== Adamts14 (A disintegrin-like and metallopeptidase (Reprolysin type) with thrombospondin type 1 motif, 14) in Mus musculus ==

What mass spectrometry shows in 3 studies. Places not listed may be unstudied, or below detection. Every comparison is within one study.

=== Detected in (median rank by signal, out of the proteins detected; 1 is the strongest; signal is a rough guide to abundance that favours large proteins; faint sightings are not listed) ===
* RAW264.7 cells — rank 1600 of 2800 (1 study)

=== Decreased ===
* mouse EPP2 pancreatic cancer cells with doxycycline-induced Cas9 | Elp3 knockout vs control, both with 50 nM rapamycin | quantified only in control rapamycin (n=5)
* quiescent primary lung fibroblasts from mice, grown to confluence in culture | 450 mOsm/l medium vs 350 mOsm/l control, both at 37 °C | 2-fold (n=2)
* quiescent primary lung fibroblasts from mice, grown to confluence in culture | 32 °C vs 37 °C, both in 350 mOsm/l medium | 1.7-fold (n=2)